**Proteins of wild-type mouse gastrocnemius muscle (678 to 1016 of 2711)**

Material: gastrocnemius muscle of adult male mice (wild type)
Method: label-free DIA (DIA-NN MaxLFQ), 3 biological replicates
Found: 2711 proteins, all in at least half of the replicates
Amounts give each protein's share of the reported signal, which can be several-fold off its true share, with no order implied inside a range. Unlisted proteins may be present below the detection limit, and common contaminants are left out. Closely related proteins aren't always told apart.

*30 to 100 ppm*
Aars1 [Q8BGQ7]; Abcf2 [Q99LE6]; Abhd11 [Q8K4F5]; Abraxas2 [Q3TCJ1]; Acad8 [Q9D7B6]; Acad9 [Q8JZN5]; Actr1a/Actr1b [P61164]; Actr2 [P61161]; Actr3 [Q99JY9]; Adh1 [P00329]; Adk [P55264]; Ado [Q6PDY2]; Ago2 [Q8CJG0]; Ahsa1 [Q8BK64]; Ahsg [P29699]; Aimp1 [P31230]; Aimp2 [Q8R010]; Ak2 [Q9WTP6]; Ak3 [Q9WTP7]; Akr1a1 [Q9JII6]; Akr7a2 [Q8CG76]; Aldh7a1 [Q9DBF1]; Ankrd2 [Q9WV06]; Anxa5 [P48036]; Apip [Q9WVQ5]; Apoa4 [P06728]; Apool [Q78IK4]; Arl6ip5 [Q8R5J9].
Arpc2 [Q9CVB6]; Arpc4 [P59999]; Asrgl1 [Q8C0M9]; Atad1 [Q9D5T0]; Atl2 [Q6PA06]; Atp1b2 [P14231]; Atp2a2 [O55143]; Atp5mk [Q78IK2]; Auh [Q9JLZ3]; Banf1 [O54962]; Bltp2 [Q5SYL3]; Bphl [Q8R164]; Bpnt1 [Q9Z0S1]; Bsg [P18572]; C1qbp [O35658]; Ca2 [P00920]; Calu [O35887]; Camk2g [Q923T9]; Capn2 [O08529]; Capn3 [Q64691]; Capns1 [O88456]; Cbr4 [Q91VT4]; Ccdc47 [Q9D024]; Cct2 [P80314]; Cct3 [P80318]; Cct5 [P80316]; Cct7 [P80313]; Cct8 [P42932].
Cd36 [Q08857]; Cdh13 [Q9WTR5]; Ces1d [Q8VCT4]; Chchd2 [Q9D1L0]; Chmp1a [Q921W0]; Cisd2 [Q9CQB5]; Clip1 [Q922J3]; Cma1 [P21844]; Cmpk1 [Q9DBP5]; Cnbp [P53996]; Cndp2 [Q9D1A2]; Cops5 [O35864]; Cox7a2 [P48771]; Cpa3 [P15089]; Cpped1 [Q8BFS6]; Cpt1a/Cpt1b [P97742]; Cpt2 [P52825]; Crip1 [P63254]; Crkl [P47941]; Crocc [Q8CJ40]; Cryz [P47199]; Cst3 [P21460]; Ctsb [P10605]; Cyb5r3 [Q9DCN2]; Dbt [P53395]; Dctn2 [Q99KJ8]; Ddx3x [Q62167]; Ddx3y/Ddx3x [Q62095].
Denr [Q9CQJ6]; Dnajb4 [Q9D832]; Dnajb5 [O89114]; Dnajc3 [Q91YW3]; Dnpep [Q9Z2W0]; Dpp3 [Q99KK7]; Dpysl2 [O08553]; Dusp23 [Q6NT99]; Dusp3 [Q9D7X3]; Dync1h1 [Q9JHU4]; Dync1li1 [Q8R1Q8]; Dysf [Q9ESD7]; Ech1 [O35459]; Eci2 [Q9WUR2]; Ecpas [Q6PDI5]; Edf1 [Q9JMG1]; Ehd4 [Q9EQP2]; Eif2s1 [Q6ZWX6]; Eif2s2 [Q99L45]; Eif3b [Q8JZQ9]; Eif3f [Q9DCH4]; Eif3g [Q9Z1D1]; Eif4a1 [P60843]; Eif4b [Q8BGD9]; Eif4e [P63073]; Eif4h [Q9WUK2]; Eloc [P83940]; Eml2 [Q7TNG5].
Endog [O08600]; Epdr1 [Q99M71]; Erp44 [Q9D1Q6]; Ethe1 [Q9DCM0]; Ezr/Msn/Rdx [P26040]; Fahd1 [Q8R0F8]; Fahd2a [Q3TC72]; Farsb [Q9WUA2]; Fau [P62862]; Fga [E9PV24]; Fhod1 [Q6P9Q4]; Fis1 [Q9CQ92]; Ftl1 [P29391]; Fundc2 [Q9D6K8]; Fxr1 [Q61584]; G3bp1 [P97855]; Gart [Q64737]; Gc [P21614]; Gcdh [Q60759]; Gdi1 [P50396]; Gfer [P56213]; Glod4 [Q9CPV4]; Glrx [Q9QUH0]; Gls [D3Z7P3]; Glul [P15105]; Gnb1/Gnb2 [P62874]; Gpd1l [Q3ULJ0]; Gphn [Q8BUV3].
Gps1 [Q99LD4]; Gpt [Q8QZR5]; Grb2 [Q60631]; Gsta4 [P24472]; Gstz1 [Q9WVL0]; Hacd1 [Q9QY80]; Hars1 [Q61035]; Hnrnpa3 [Q8BG05]; Hnrnpab [Q99020]; Hnrnpu [Q8VEK3]; Hsp90aa1 [P07901]; Hsp90b1 [P08113]; Hspa1a [Q61696]; Iars1 [Q8BU30]; Iars2 [Q8BIJ6]; Ide [Q9JHR7]; Idh1 [O88844]; Inmt [P40936]; Ipo5 [Q8BKC5]; Itga7 [Q61738]; Itgb1 [P09055]; Jchain [P01592]; Kcnj8 [P97794]; Kera [O35367]; Kgd4 [Q9CQX8]; Kpna4/Kpna3 [O35343]; Kpnb1 [P70168]; L2hgdh [Q91YP0].
Lamb1 [P02469]; Lap3 [Q9CPY7]; Letm1 [Q9Z2I0]; Lypla2 [Q9WTL7]; Maob [Q8BW75]; Map3k20 [Q9ESL4]; Mapre3 [Q6PER3]; Mapt [P10637]; Mars1 [Q68FL6]; Mavs [Q8VCF0]; Mcu [Q3UMR5]; Mecr [Q9DCS3]; Mgst3 [Q9CPU4]; Micos13 [Q8R404]; Mospd1 [Q8VEL0]; Mrpl21 [Q9D1N9]; Mrpl38 [Q8K2M0]; Msrb3 [Q8BU85]; Mtarc2 [Q922Q1]; Mtdh [Q80WJ7]; Mtm1 [Q9Z2C5]; Mtnd1 [P03888]; Mtnd4 [P03911]; Mug1 [P28665]; Mvp [Q9EQK5]; Myh9 [Q8VDD5]; Mylk [Q6PDN3]; Nans [Q99J77].
Nap1l4 [Q78ZA7]; Nars1 [Q8BP47]; Ncl [P09405]; Ndufa5 [Q9CPP6]; Ndufb1 [P0DN34]; Ndufv3 [Q8BK30]; Nek7 [Q9ES74]; Nol3 [Q9D1X0]; Nploc4 [P60670]; Nqo2 [Q9JI75]; Nras/Hras [P08556]; Nsfl1c [Q9CZ44]; Nt5c3a [Q9D020]; Opa1 [P58281]; Otub1 [Q7TQI3]; P01878 (Ig alpha chain C region); Pafah1b1 [P63005]; Pcyt1a [P49586]; Pdcd6ip [Q9WU78]; Pdia6 [Q922R8]; Pdlim1 [O70400]; Pepd [Q11136]; Perm1 [Q149B8]; Pgd [Q9DCD0]; Pgm5 [Q8BZF8]; Phospho1 [Q8R2H9]; Pitpna [P53810]; Plg [P20918].
Plpbp [Q9Z2Y8]; Pmm2 [Q9Z2M7]; Ppib [P24369]; Ppif [Q99KR7]; Ppp1r7 [Q3UM45]; Ppp3ca [P63328]; Preb [Q9WUQ2]; Prkar1a [Q9DBC7]; Prxl2a [Q9CYH2]; Prxl2b [Q9DB60]; Psap [Q61207]; Psma2 [P49722]; Psma5 [Q9Z2U1]; Psmb4 [P99026]; Psmb5 [O55234]; Psmc4 [P54775]; Psmd1 [Q3TXS7]; Psmd14 [O35593]; Psmd2 [Q8VDM4]; Psmd3 [P14685]; Psmd4 [O35226]; Psmd8 [Q9CX56]; Psmd9 [Q9CR00]; Pter [Q60866]; Ptges2 [Q8BWM0]; Ptges3 [Q9R0Q7]; Pura [P42669]; Rab10 [P61027].
Rab11b [P46638]; Rab5b [P61021]; Rad23a/Rad23b [P54726]; Rars1 [Q9D0I9]; Reep5 [Q60870]; Rida [P52760]; Rnpep [Q8VCT3]; Rpl10 [Q6ZWV3]; Rpl21 [O09167]; Rpl29 [P47915]; Rpl3 [P27659]; Rpl30 [P62889]; Rpl35 [Q6ZWV7]; Rpl35a [O55142]; Rpl36 [P47964]; Rpl9 [P51410]; Rps10 [P63325]; Rps15 [P62843]; Rps16 [P14131]; Rps20 [P60867]; Rps28 [P62858]; Rsu1 [Q01730]; RtcA [Q9D7H3]; Rtcb [Q99LF4]; Rtn3 [Q9ES97]; Sacm1l [Q9EP69]; Sars1 [P26638]; Sccpdh [Q8R127].
Scn4a [Q9ER60]; Sdhc [Q9CZB0]; Sdhd [Q9CXV1]; Sdr39u1 [Q5M8N4]; Septin7 [O55131]; Setd7 [Q8VHL1]; Sf3a1 [Q8K4Z5]; Sgcg [P82348]; Skp1 [Q9WTX5]; Slc16a3 [P57787]; Slc27a1 [Q60714]; Smpx [Q9DC77]; Snd1 [Q78PY7]; Snx3 [O70492]; Sorbs2 [Q3UTJ2]; Sptan1 [P16546]; Sptb [P15508]; Sqor [Q9R112]; Stbd1 [Q8C7E7]; Stim1 [P70302]; Strap [Q9Z1Z2]; Suclg2 [Q9Z2I8]; Suox [Q8R086]; Svil [Q8K4L3]; Syncrip [Q7TMK9]; Syne1 [Q6ZWR6]; Sypl1 [O09117]; Tagln [P37804].
Tagln2 [Q9WVA4]; Tars1 [Q9D0R2]; Tars3 [Q8BLY2]; Tcp1 [P11983]; Tfam [P40630]; Thop1 [Q8C1A5]; Tigar [Q8BZA9]; Timm13 [P62075]; Tmem109 [Q3UBX0]; Tmem11 [Q8BK08]; Tmem126a [Q9D8Y1]; Tmpo [Q61029]; Tomm40 [Q9QYA2]; Tpm3 [P21107]; Tpp2 [Q64514]; Tppp3 [Q9CRB6]; Tst [P52196]; Txndc17 [Q9CQM5]; Uba3 [Q8C878]; Ube3a [O08759]; Uchl3 [Q9JKB1]; Ufc1 [Q9CR09]; Ufd1 [P70362]; Uggt1 [Q6P5E4]; Uqcr10 [Q8R1I1]; Vat1 [Q62465]; Vps29 [Q9QZ88]; Vps35 [Q9EQH3].
Wars1 [P32921]; Ybx1 [P62960]; Ywhab [Q9CQV8].